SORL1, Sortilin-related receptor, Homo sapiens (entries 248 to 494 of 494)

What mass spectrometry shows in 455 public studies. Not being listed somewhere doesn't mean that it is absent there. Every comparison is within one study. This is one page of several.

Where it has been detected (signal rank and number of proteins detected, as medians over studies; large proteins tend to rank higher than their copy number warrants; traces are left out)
  Huh7 cells (Homo sapiens with SARS coronavirus)  #4400 of 6500 (1 study)
  HEK293T cells  #5100 of 8500 (4 studies, 3100 to 5600)
  metastatic pancreatic ductal adenocarcinoma tumor  #4600 of 7000 (1 study)
  ARPE-19 cells  #5100 of 8300 (1 study)
  sperm  #4600 of 6800 (2 studies, 3300 to 5900)
  synovial membrane  #4700 of 7000 (1 study)
  HAP1 cells  #4900 of 7600 (5 studies, 2500 to 6200)
  MD55A3 cells  #5100 of 7700 (1 study)
  head and neck squamous cell carcinoma tumor  #5600 of 9200 (1 study)
  GSC456 glioblastoma stem cells  #4900 of 7000 (1 study)
  K562 cells  #5400 of 8100 (1 study)
  iPSC-derived dopaminergic neurons  #5600 of 8800 (1 study)
  Mast97 cells  #5600 of 8700 (1 study)
  gastric cancer cell lines  #5200 of 7500 (1 study)
  HMC3 cells  #5500 of 8200 (1 study)
  A375 cells  #5800 of 9000 (1 study)
  MAST109 cells  #5800 of 8700 (1 study)

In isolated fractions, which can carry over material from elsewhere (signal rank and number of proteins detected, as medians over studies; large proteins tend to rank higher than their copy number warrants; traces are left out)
  cerebrospinal fluid, extracellular vesicles  #100 of 1300 (1 study)
  retinal pigment epithelium, mitochondria-enriched fraction  #200 of 4100 (1 study)
  angular gyrus, sarkosyl-insoluble fraction  #310 of 7500 (1 study)
  PANC-1 cells, culture medium  #160 of 1600 (3 studies, 150 to 850)
  AsPC-1 cells, culture medium  #160 of 1300 (1 study)
  LNCaP cells, extracellular vesicles  #320 of 3800 (1 study)
  metastatic melanoma tissue, extracellular vesicles  #430 of 6000 (1 study)
  MDA-MB-468 cells, culture medium  #300 of 2400 (1 study)
  Caco-2 cells, membranes  #350 of 2600 (1 study)
  TOM-1 cells, cell surface  #390 of 2300 (1 study)
  colorectal cancer organoids, culture medium  #490 of 3700 (1 study)
  HaCaT cells, cell surface  #270 of 1100 (1 study)
  lung adenocarcinoma cell lines, membranes  #380 of 2200 (1 study)
  H1299 cells, nuclear inclusions  #470 of 3300 (1 study)
  HaCaT cells, culture medium  #280 of 1100 (1 study)
  SW1573 cells, culture medium  #270 of 970 (1 study)
  A431 cells, culture medium  #300 of 1100 (1 study)
  MCF-7 cells, extracellular vesicles  #400 of 2000 (1 study)
  SW480 cells, culture medium  #680 of 5100 (1 study)
  PC-3 cells, membranes  #720 of 4600 (1 study)
  SUP-B15 cells, cell surface  #530 of 2300 (1 study)
  urine, extracellular vesicles  #550 of 2300 (2 studies, 320 to 780)
  HBEC34-KT cells, culture medium  #820 of 5000 (1 study)
  HT-29 cells, culture medium  #550 of 2200 (1 study)
  HEK293T cells, REEP5-positive ER membrane vesicles  #730 of 3700 (1 study)
  HPDE cells, culture medium  #540 of 2000 (1 study)
  COLO 205 cells, culture medium  #600 of 2200 (1 study)
  EBV B lymphoblastoid cells, cell surface  #730 of 2700 (1 study)
  N/TERT keratinocytes, cell surface  #770 of 2800 (1 study)
  PC-3 cells, extracellular vesicles  #870 of 3600 (1 study)
  LS1034 cells, culture medium  #1100 of 5700 (1 study)
  retina, lysis buffer extract  #1200 of 4400 (1 study)
  cerebral cortex, synaptoneurosomes  #1300 of 5400 (1 study)
  A549 cells, early endosomes (Homo sapiens with Influenza A virus)  #1600 of 7400 (1 study)
  kidney organoids, cellular fraction  #1200 of 4100 (1 study)
  spinal cord, synaptoneurosomes  #1600 of 5500 (1 study)
  A549 cells, late endosomes (Homo sapiens with Influenza A virus)  #1900 of 7200 (1 study)
  HEK293T cells, microsomes  #1800 of 6400 (1 study)

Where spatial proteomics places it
  Golgi apparatus, including endosome and lysosome  HCC827 cells, MCF7 cells, NCI-H322 cells

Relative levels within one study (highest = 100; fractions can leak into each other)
  endometrium cancer cell lines 100, biliary tract cancer cell lines 73, large intestine cancer cell lines 62, pancreas cancer cell lines 61, down to thyroid cancer cells 13
  SK-BR-3 cells 100, HCC1187 cells 72, LCC2 cells 51, HCC1954 cells 33, down to MCF7 cells 24
  T47D cells 100, HCC1419 cells 38, BT-20 cells 34, HCC38 cells 34, down to CAL-51 cells 17
  MDA-MB-453 cells 100, SUM185PE cells 87, MDA-MB-468 cells 83, MDA-MB-231 cells 75, down to HCC1937 cells 40
  Kupffer cells 100, hepatocytes 30
  induced pluripotent stem cells 100, embryoid bodies 48, foreskin fibroblasts 18
  induced pluripotent stem cells 100, HT-29 cells 78, RKO cells 17
  embryonic stem cells 100, embryoid bodies 62, foreskin fibroblasts 34
  embryonic stem cells 100, embryoid bodies 97, foreskin fibroblasts 44
  TOM-1 cells cell surface 100, SUP-B15 cells cell surface 43, EBV B lymphoblastoid cells cell surface 36, BEL-1 cells cell surface 14, down to REH cells cell surface 5
  HL-60 cells 100, OCI-AML5 cells 67, U-937 cells 63, PLB-985 cells 53, down to KG-1 cells 1
  COG-LL-355h cells 100, 380 cells 97, MHH-CALL-2 cells 93, CCRF-SB cells 91, down to KARPAS-45 cells 20
  TT cells 100, KYSE-270 cells 46, SU.86.86 cells 30, COR-L24 cells 29
  Caco-2 cells membranes 100, SK-BR-3 cells membranes 38
  induced pluripotent stem cells 100, iPSC-derived endothelial cells 27
  AsPC-1 cells 100, HPAC cells 28, Panc 10.05 cells 9, PANC-1 cells 4, down to SW1990 cells 1
  NCI-H1975 cells culture medium 100, NCI-H1437 cells culture medium 96, NCI-H23 cells culture medium 24
  fractions of HEK293T cells: REEP5-positive ER membrane vesicles 100, microsomes 34, whole 13
  fractions of HEK293T cells: SEC61b-positive ER membrane vesicles 100, microsomes 61, whole 21

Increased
  ZDHHC9 knockdown vs control shRNA [human 143B osteosarcoma cells]: 2.2× (n=3)
  SARS-CoV-2 infection vs mock [primary human brain astrocytes cultured from healthy cortical tissue]: 1.5× (n=3)
  HIV-1 and SARS-CoV-2 co-infection vs mock [primary human brain astrocytes cultured from healthy cortical tissue]: 2× (n=3)
  leukocyte adhesion deficiency vs healthy [purified blood neutrophil granulocytes from humans]: 1.6× (n=3)
  differentiated cells vs stem cells [differentiated epithelial cells of human colon organoids grown in vitro vs stem cells of human colon organoids grown in vitro]: 1.7× (n=3)
  STM METTL3 inhibitor vs DMSO [cultured human cells]: 1.4× (n=4)
  14 days of differentiation (PBS) vs undifferentiated [human neural stem cells differentiated in culture for 14 days vs human neural stem cells in culture]: 1.6× (n=3)
  60 days of differentiation vs undifferentiated stem cells [human neocortex-derived neuroepithelial stem cell cultures]: 2.6× (n=3)
  120 days of differentiation vs undifferentiated stem cells [human neocortex-derived neuroepithelial stem cell cultures]: 5.2× (n=2)
  DAP5 shRNA knockdown vs non-targeting shRNA [human H9 embryonic stem cells grown on Matrigel after passage on mouse feeder fibroblasts]: 1.6× (n=4)
  5 µM FRB44 vs untreated [patient-derived GNS166 glioma stem cells cultured as adherent neural stem cell cultures]: 1.5× (n=4)
  YRDC knockdown vs control knockdown, both in high threonine medium [human GSC456 glioblastoma stem cells]: 1.8× (n=4)
  ATP5F1B knockout vs wild type [human HEK293 cells]: quantified only in ATP5F1B KO (n=3)
  chronic heat stress 39 °C for 4 days vs 37 °C, wild type [human HEK293T cells]: 1.6× (n=3)
  sodium butyrate (0.5 mM, 5 days) vs undifferentiated [human HL-60 clone 15 cells]: 1.6× (n=4)
  sodium butyrate plus IL-5 (5 days) vs undifferentiated [human HL-60 clone 15 cells]: 1.9× (n=4)
  10 mM FAC vs untreated [human Huh7 hepatoma cells]: 1.8× (n=4)
  10 mM FAC with copper vs untreated [human Huh7 hepatoma cells]: 1.8× (n=4)
  iPSC 201B7 vs parental dermal fibroblasts [human induced pluripotent stem cells 201B7 vs human dermal fibroblasts HDF1388 in culture]: quantified only in iPSC (n=3)
  STARD7 shRNA knockdown vs control shRNA [human MCF7 breast cancer cells]: 3.3× (n=3)
  100 nM crenolanib vs DMSO control [human MOLM-14 acute myeloid leukemia cells]: 1.5× (n=3)
  crenolanib plus HPI-1 combination vs DMSO control [human MOLM-14 acute myeloid leukemia cells]: 1.4× (n=3)
  ALKAL2 with lorlatinib vs ALKAL2 alone, 24 h [human NB1 neuroblastoma cells]: 1.4× (n=2)
  day 120 vs day 40 in hSYN1::dTomato+ neurons [hSYN1::dTomato-positive cells FACS-sorted from telencephalic organoids grown from human H9 dual reporter stem cells]: 1.9× (n=3)
  EZH2 inhibitor vs DMSO [human OCI-Ly18 diffuse large B cell lymphoma cells]: 2.1× (n=4)
  DOT1L inhibitor plus EZH2 inhibitor vs DMSO [human OCI-Ly18 diffuse large B cell lymphoma cells]: 1.6× (n=4)
  EZH2 inhibitor vs DMSO [human OCI-Ly8 diffuse large B cell lymphoma cells]: 1.7× (n=4)
  DOT1L inhibitor plus EZH2 inhibitor vs DMSO [human OCI-Ly8 diffuse large B cell lymphoma cells]: 2.1× (n=4)
  PC3 prostate cancer cells vs benign RWPE-1 cells, both in MEM [human PC3 prostate cancer cells vs human RWPE-1 benign prostate epithelial cells]: 1.8× (n=3)
  day 3 vs day 0 of neuronal induction, 2D culture [human ReNcell neural stem cells differentiated into neurons]: 2× (n=2)
  day 8 vs day 0 of neuronal induction, 2D culture [human ReNcell neural stem cells differentiated into neurons]: 2.2× (n=2)
  day 18 vs day 0 of neuronal induction, 2D culture [human ReNcell neural stem cells differentiated into neurons]: 3.3× (n=2)
  day 18 vs day 0 of neuronal induction, 3D culture [human ReNcell neural stem cells differentiated into neurons]: 1.4× (n=2)
  differentiated vs undifferentiated, wild type [human SH-SY5Y neuroblastoma cells]: 3.1× (n=3)
  heterozygous USP7 knockout vs wild type, undifferentiated [human SH-SY5Y neuroblastoma cells]: 2.1× (n=3)
  doxycycline-induced EWSR1-FLI1 knockdown vs untreated [human SK-ES-1 Ewing sarcoma cells with doxycycline-inducible EWSR1-FLI1 shRNA]: 1.7× (n=3)
  EZH2 inhibitor vs DMSO [human SU-DHL-6 diffuse large B cell lymphoma cells]: 1.9× (n=4)
  DOT1L inhibitor plus EZH2 inhibitor vs DMSO [human SU-DHL-6 diffuse large B cell lymphoma cells]: 2× (n=4)
  MZ1-resistant vs parental [human SUM159 breast cancer cells]: quantified only in MZ1-resistant (n=4)
  hypoxia vs normoxia, both at pH 7.4 [human SW1222 colorectal cancer cells]: 3× (n=3)
  hypoxia vs normoxia, both at pH 6.4 [human SW1222 colorectal cancer cells]: 2× (n=3)
  PMA-differentiated M0 macrophages vs undifferentiated THP-1 monocytes [PMA-differentiated human THP-1 macrophages vs human THP-1 cells]: 1.7× (n=3)
  2% DMSO vs N2B27 medium without DMSO [human naive pluripotent stem cells differentiated in 2D culture toward trophectoderm]: 1.5×
  temozolomide for 13 days vs untreated [human U251 glioblastoma cells under continuous temozolomide treatment]: 1.7× (n=5)
  TNF plus Smac mimetic plus IDN-6556 (3 h) vs untreated [culture supernatant of human U937 cells]: 39× (n=4)
  IDN-6556 added to TNF plus Smac mimetic (3 h) [culture supernatant of human U937 cells]: 7× (n=4)

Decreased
  22Rv1 prostate cancer cells vs benign RWPE-1 cells, both in MEM [human 22Rv1 prostate cancer cells vs human RWPE-1 benign prostate epithelial cells]: 1.6× (n=3)
  influenza A virus infection (18 h) vs mock [human A549 cells]: 3× (n=3)
  wild-type IFN-beta 10x vs mock [human A549 lung epithelial cells carrying an ISG15-promoter Renilla reporter (AIR cells)]: 1.7× (n=3)
  IFN-beta deltaS13 10x vs mock [human A549 lung epithelial cells carrying an ISG15-promoter Renilla reporter (AIR cells)]: 2.5× (n=3)
  LPS (24 h) vs untreated [differentiated polarized monolayers of human ARPE-19 cells]: 1.3× (n=3)
  EBV infection (2 days) vs uninfected [primary B cells isolated from human peripheral blood and cultured]: 1.5× (n=3)
  EBV infection (14 days) vs uninfected [primary B cells isolated from human peripheral blood and cultured]: 1.4× (n=3)
  TNFa-mix vs untreated [human Caco-2 cells]: 2.7× (n=6)
  100 U interferon-beta vs vehicle at time point 7 [primary human CD4 T cells]: 2× (n=4)
  1000 U interferon-beta vs vehicle at time point 7 [primary human CD4 T cells]: 2.1× (n=4)
  0.1% blood spike-in vs no blood [cerebrospinal fluid from human donors]: 3.5× (n=4)
  interferon gamma (600 ng/ml, 48 h) vs DMSO vehicle control [colorectal cancer patient-derived organoid cells expanded in culture]: 2.3× (n=3)
  cortical organoids (IDMA medium) vs undifferentiated iPSCs [10-week cortical organoids differentiated from human induced pluripotent stem cells vs human induced pluripotent stem cells (UCLiOO017-A-1 line)]: 3.4× (n=3)
  cortical organoids (BrainPhys medium) vs undifferentiated iPSCs [10-week cortical organoids differentiated from human induced pluripotent stem cells vs human induced pluripotent stem cells (UCLiOO017-A-1 line)]: 2.2× (n=3)
  covalent PIN1 inhibitor CL41 vs DMSO [cultured human cells]: 2.5× (n=2)
  covalent PIN1 inhibitor CL71 vs DMSO [cultured human cells]: 2× (n=2)
  covalent PIN1 inhibitor CL74 vs DMSO [cultured human cells]: 1.6× (n=2)
  embryoid bodies vs iPSCs [embryoid bodies differentiated from human hi12 iPSCs vs human hi12 induced pluripotent stem cells]: 2.1× (n=3)
  embryoid body differentiation vs undifferentiated stem cells [embryoid bodies differentiated from human H9 embryonic stem cells vs human H9 embryonic stem cells]: 1.6× (n=3)
  invasive carcinoma vs FOXJ1-negative epithelium [laser-microdissected epithelial cells from human fallopian tube lesions and high-grade serous carcinoma]: 2.4× (n=6)
  gefitinib-resistant HCC827/GR vs parental HCC827 [human HCC827 lung adenocarcinoma cells]: 1.8× (n=3)
  auxin-induced UPF1 depletion (15 h) vs DMSO [human HCT116 cells with auxin-inducible degron-tagged UPF1]: 1.9× (n=5)
  auxin-induced UPF1 depletion (18 h) vs DMSO [human HCT116 cells with auxin-inducible degron-tagged UPF1]: 2× (n=5)
  auxin-induced UPF1 depletion (24 h) vs DMSO [human HCT116 cells with auxin-inducible degron-tagged UPF1]: 3× (n=4)
  FLAG-UPF3A overexpression vs wild type [human HEK293 cells]: quantified only in wild type (n=4)
  hypoxia (1% O2, 1 week) vs normoxia (21% O2) [human HEK293 wild-type cells]: 2.5× (n=3)
  MLN4924 (2 µM, 24 h) vs DMSO [human HEK293T cells]: 1.7× (n=3)
  HNF4A SUMO consensus motif mutant (K365R, D367A) vs wild type, at day 9 [hepatic progenitor cells (day 9 of differentiation) derived from human embryonic stem cells]: quantified only in Day 9 WT (n=4)
  diclofenac vs DMSO vehicle [human HepG2 hepatoma cells]: 1.6× (n=3)
  PLD3 knockout vs wild type [human HMC3 microglia cells]: 1.7× (n=3)
  MERS-CoV infection (24 h) vs mock [human Huh7 hepatoma cells]: 1.4× (n=3)
  induced hepatocytes vs iPSCs, both control [induced hepatocytes differentiated from human iPSCs in culture vs human induced pluripotent stem cells]: quantified only in iPSC control (n=5)
  Ngn2-induced neurons (18 days) vs hiPSCs [human hiPSC-derived Ngn2-induced neurons vs human hiPSCs]: 5.5× (n=2)
  day 1 vs day 0 of neuronal differentiation [H9 human embryonic stem cells differentiating into induced neurons by NGN2 induction]: 3× (n=2)
  day 2 vs day 0 of neuronal differentiation [H9 human embryonic stem cells differentiating into induced neurons by NGN2 induction]: 3.9× (n=2)
  day 4 vs day 0 of neuronal differentiation [H9 human embryonic stem cells differentiating into induced neurons by NGN2 induction]: 6.3× (n=2)
  day 6 vs day 0 of neuronal differentiation [H9 human embryonic stem cells differentiating into induced neurons by NGN2 induction]: 10× (n=2); this study has 3 more such comparisons
  day 7 of neuronal induction vs undifferentiated iPSCs [human iPSC-derived cells carrying doxycycline-inducible NGN2, cultured feeder-free]: 19× (n=3)
  day 14 of neuronal induction vs undifferentiated iPSCs [human iPSC-derived cells carrying doxycycline-inducible NGN2, cultured feeder-free]: 9.1× (n=3)
  day 60 vs day 5 of maturation, cTnC D65A mutant [human iPSC-derived cardiomyocytes]: 6.4× (n=3)
  iPSC-derived endothelial cells (day 21) vs undifferentiated iPSCs [human iPSC-derived endothelial cells vs human induced pluripotent stem cells]: 3.6× (n=3)
  day 17 of differentiation vs day 0 [human induced pluripotent stem cells differentiated into keratinocytes in culture]: 7× (n=5)
  LPS (24 h) vs unstimulated [human iPSC-derived macrophages (KOLF2 line) differentiated in culture]: 1.8× (n=3)
  day 3 of neuronal differentiation vs undifferentiated iPSCs [human KOLF2.1J iPSCs differentiated into neurons in culture]: 1.7× (n=5)
  day 10 of neuronal differentiation vs undifferentiated iPSCs [human KOLF2.1J iPSCs differentiated into neurons in culture]: 3.6× (n=5)
  day 14 of neuronal differentiation vs undifferentiated iPSCs [human KOLF2.1J iPSCs differentiated into neurons in culture]: 11× (n=5)
  day 21 of neuronal differentiation vs undifferentiated iPSCs [human KOLF2.1J iPSCs differentiated into neurons in culture]: 2× (n=5)
  day 28 of neuronal differentiation vs undifferentiated iPSCs [human KOLF2.1J iPSCs differentiated into neurons in culture]: 28× (n=5)
  day 1 vs day 0 of doxycycline-induced NGN3 differentiation [human NGN3-inducible iPSC-derived neurons (NGN3m line) differentiated in culture]: 2.8× (n=3)
  day 3 vs day 0 of doxycycline-induced NGN3 differentiation [human NGN3-inducible iPSC-derived neurons (NGN3m line) differentiated in culture]: 4.3× (n=3)
  day 5 vs day 0 of doxycycline-induced NGN3 differentiation [human NGN3-inducible iPSC-derived neurons (NGN3m line) differentiated in culture]: quantified only in Day 0 (n=3)
  day 5 vs day 3 of doxycycline-induced NGN3 differentiation [human NGN3-inducible iPSC-derived neurons (NGN3m line) differentiated in culture]: quantified only in Day 3 (n=3)
  day 4 of differentiation vs day 0 iPSCs [human Ff-I01 iPSCs differentiated into hepatocyte-like cells in 2D culture]: 5.8× (n=2)
  day 7 of differentiation vs day 0 iPSCs [human Ff-I01 iPSCs differentiated into hepatocyte-like cells in 2D culture]: 3.4× (n=3)
  day 9 of differentiation vs day 0 iPSCs [human Ff-I01 iPSCs differentiated into hepatocyte-like cells in 2D culture]: 2.5× (n=3)
  day 11 of differentiation vs day 0 iPSCs [human Ff-I01 iPSCs differentiated into hepatocyte-like cells in 2D culture]: 6.6× (n=3); this study has 3 more such comparisons
  apical-out suspension culture vs Matrigel culture, both in differentiation medium for 6 days [human jejunal enteroids derived from adult stem cells]: 3.7× (n=4)
  10 nM R1881 vs ethanol vehicle [human LNCaP cells grown in charcoal-stripped serum medium]: 1.6× (n=3)
  CL1-5 cell line vs CL1-0 cell line [membrane proteins from human lung adenocarcinoma cell lines]: quantified only in CL1-0 (n=3)
  M1 macrophages vs monocytes [monocyte-derived myeloid cells from healthy human blood donors vs monocytes from healthy human blood donors]: quantified only in Monocytes (n=3)
  stimulation (anti-CD3/CD28, IL-12, IL-18, 18 h) vs IL-2 only [IL-2 expanded human MAIT cells isolated from blood and cultured]: 2.3× (n=4)
  TGF-β1 (10 days) vs untreated [human MCF10A cells]: 1.4× (n=2)
  long-term estrogen-deprived (LTED) vs parental, both serum-starved and unstimulated [human MCF7 breast cancer cells]: 2.8× (n=3)
  long-term estrogen deprivation vs parental regular medium [human MCF7 breast cancer cells]: 2.1× (n=3)
  TR-57 (150 nM, 48 h) vs DMSO vehicle [human MDA-MB-231 triple-negative breast cancer cells]: 2.3× (n=11)
  ALKAL2 (24 h) vs untreated [human NB1 neuroblastoma cells]: 1.6× (n=2)
  IFN-γ (24 h) vs no IFN-γ, both with PTP4A1 siRNA [human NCI-H1944 lung adenocarcinoma cells]: 1.4× (n=3)
  doxycycline-induced CDS2 knockout vs DMSO vehicle [human OMM2.5 uveal melanoma cells expressing Cas9 with a doxycycline-inducible CDS2 sgRNA]: 1.8× (n=3)
  BCL2 inhibitor (72 h) vs DMSO [human high-grade serous ovarian cancer cells]: 3.7× (n=3)
  wheldone (1 µM, 24 h) vs DMSO [human OVCAR3 ovarian cancer cells]: 1.6× (n=3)
  compound T (48 h) vs DMSO [human PC3 cells]: 2.5× (n=3)
  12 h after enzymatic dissociation vs undissociated monolayer [human induced pluripotent stem cell-derived retinal pigment epithelium monolayers]: 1.5× (n=3)
  48 h after enzymatic dissociation vs undissociated monolayer [human induced pluripotent stem cell-derived retinal pigment epithelium monolayers]: 1.6× (n=3)
  10-fold excess cysteine vs complete medium (24 h) [human SKBR3 cells]: 2.9× (n=3)
  VZV infection (48 h) vs uninfected [human SK-N-BE2 neuroblastoma cells]: 2× (n=12)
  4 days vs 0 min of differentiation [human pluripotent stem cells differentiating into cerebral organoids]: 1.7× (n=4)
  8 days vs 0 min of differentiation [human pluripotent stem cells differentiating into cerebral organoids]: 1.9× (n=4)
  40 nM bis-HTE-dd-cGAMP for 18 h vs untreated [human THP-1 monocytic cells]: 2.5× (n=4)
  MVA infection (12 h) vs mock-infected (12 h) [PMA-differentiated human THP-1 macrophages]: 2× (n=2)
  MVA infection with cytosine arabinoside (12 h) vs mock-infected (12 h) [PMA-differentiated human THP-1 macrophages]: 3.1× (n=2)
  DON plus prostratin vs untreated [human U1 promonocytic cells latently infected with HIV-1]: 1.3× (n=3)
  temozolomide for 6 days vs untreated [human U251 glioblastoma cells under continuous temozolomide treatment]: 1.9× (n=5)
  IDN-6556 added to TNF plus Smac mimetic (7 h) [culture supernatant of human U937 cells]: 3.6× (n=4)
  DON plus prostratin vs untreated [human U937 promonocytic cells]: 1.4× (n=3)
  CKD stage 3 vs healthy controls [urine of adult people]: 7.1× (n=6)
  CKD stage 5 vs healthy controls [urine of adult people]: 5.9× (n=6)
  recipients 4 weeks after transplantation vs donors before transplantation [urine of people in living kidney transplantation]: 2.4× (n=23)
  recipients 1 year after transplantation vs donors before transplantation [urine of people in living kidney transplantation]: 1.6× (n=4)
  1 nM R1881 for 14 h vs DMSO [human VCaP prostate cancer cells after 2 days in hormone-deprived medium]: 1.7× (n=3)
  1 nM R1881 for 28 h vs DMSO [human VCaP prostate cancer cells after 2 days in hormone-deprived medium]: 1.5× (n=3)

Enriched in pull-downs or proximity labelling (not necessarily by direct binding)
  biotinylated glycoproteins vs non-biotinylated background, parental cells [cell surface of human 293T cells]: 74× (n=4)
  biotinylated glycoproteins vs non-biotinylated background, TECPR2 mutant cells [cell surface of human 293T cells]: 260× (n=4)
  POU5F1B-HA pull-down vs GFP control [anti-HA pull-downs from human HT29 colorectal cancer cells with doxycycline-induced transgene]: 14× (n=3)
  MBD3-3xFLAG pull-down vs untagged control pull-down [anti-FLAG pull-downs from nuclear extract of human induced pluripotent stem cells]: quantified only in MBD3-FLAG (n=3)
  Ac4GalNAz-labelled pull-down vs vehicle (DMSO) pull-down [streptavidin pull-downs of newly synthesized extracellular matrix proteins from human NCI-H358 lung carcinoma cell tumoroids]: 2.1× (n=4)
  StcE E447D pull-down vs unenriched lysate [StcE E447D mucin pull-downs from human OVCAR-3 ovarian cancer cell lysate vs human OVCAR-3 ovarian cancer cell lysate]: 37× (n=3)
  V5-CT45 pull-down vs V5 alone [anti-V5 pull-downs from human OVCAR5 ovarian cancer cells]: quantified only in OVCAR5 V5-CT45 (n=3)
  surface-biotinylated capture vs control capture, hypoxia [streptavidin pull-downs from patient-derived glioblastoma culture U3017MG]: 8.1× (n=3)
  endocytosed biotinylated capture vs control capture, hypoxia [streptavidin pull-downs from patient-derived glioblastoma culture U3017MG]: 30× (n=3)
  StcE E447D pull-down vs unenriched lysate [StcE E447D mucin pull-downs from human SK-BR-3 breast cancer cell lysate vs human SK-BR-3 breast cancer cell lysate]: 950× (n=3)
  SORL1 pull-down vs IgG control [immunoprecipitates from human THP-1 monocytic cell lysates]: 1700× (n=2)
  APEX2-ULK1-K46I vs APEX2 alone, both tethered to mitochondria [APEX2 proximity-labelling streptavidin pull-downs from human U2OS Flp-In T-REx cells expressing mitochondria-anchored FRB-FIS1]: 3.4× (n=3)

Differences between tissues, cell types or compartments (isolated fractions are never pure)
  density fraction 4 (endo-lysosomal-enriched EVs) vs fraction 1 (plasma membrane-enriched EVs) [extracellular vesicles isolated by density gradient from postmortem brain tissue of individuals with Alzheimer's disease]: 2.6× higher (n=8)
  membrane/organelle fraction vs cytosol, resting cells [Homo sapiens CD4+ T cells]: 3.2× higher (n=3)
  extracellular vesicles vs input CSF [Homo sapiens cerebrospinal fluid]: 8.2× higher (n=2, technical repeats)
  cultured fibroblasts vs cultured keratinocytes [Homo sapiens]: quantified only in keratinocytes (n=5)
  exomeres vs extracellular vesicle pellet, 3D culture [conditioned medium of human DiFi colorectal cancer cells]: quantified only in Exomere 3D (n=3)
  embryonic stem cells vs foreskin fibroblasts [Homo sapiens]: quantified only in hESCs (n=3)
  fibroblasts vs iPSCs [Homo sapiens]: 4.9× lower (n=3)
  foreskin fibroblasts vs H9 embryonic stem cells [Homo sapiens]: 3× lower (n=3)
  foreskin fibroblasts vs HS980 embryonic stem cells [Homo sapiens]: 2.3× lower (n=3)
  nuclear fraction vs cytoplasmic fraction [Homo sapiens HEK293F cells]: quantified only in cytoplasm input (n=4)
  microsomes vs cell lysate [human HEK293T cells expressing cleavable epitope-tagged REEP5]: 2.4× higher (n=3)
  microsomes vs cell lysate [human HEK293T cells expressing cleavable epitope-tagged SEC61b]: 2.8× higher (n=3)
  hepatic stellate cells vs hepatocytes [Homo sapiens]: quantified only in Hepatocytes (n=3)
  HUVECs vs iPSCs [Homo sapiens]: quantified only in iPSC (n=3)
  liver sinusoidal endothelial cells vs hepatocytes [Homo sapiens]: quantified only in Hepatocytes (n=3)
  low-density vs normal-density neutrophils, both from G-CSF-treated donors [Homo sapiens]: 1.9× lower (n=6)
  MoVes vs small EVs [extracellular vesicles from human MDA-MB-231 breast cancer cells]: 1.9× higher (n=3)
  islets vs exocrine tissue, non-pregnant [Homo sapiens]: 4.7× higher (n=6)
  RKO cells vs iPSCs [Homo sapiens]: 5.8× lower (n=3)

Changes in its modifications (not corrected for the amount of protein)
  S82 phosphorylation (Q92673): cisplatin for 24 h vs untreated, V5 control cells [human OVCAR5 ovarian cancer cells]: 2.3× lower (n=4)
  S82 phosphorylation (Q92673): cisplatin for 24 h vs untreated, V5-CT45 cells [human OVCAR5 ovarian cancer cells]: 3× lower (n=4)
  Y2177 tyrosine phosphorylation (Q92673): CSK inhibitor (15 min) vs DMSO [human HBL1 B-cell lymphoma cells]: 2.5× higher (n=3)
  Y2177 tyrosine phosphorylation (Q92673): CSK inhibitor (120 min) vs DMSO [human HBL1 B-cell lymphoma cells]: 2.3× higher (n=3)
  Y2177 tyrosine phosphorylation (Q92673): CSK inhibitor (15 min) vs DMSO [human TMD8 B-cell lymphoma cells]: 3.2× higher (n=3)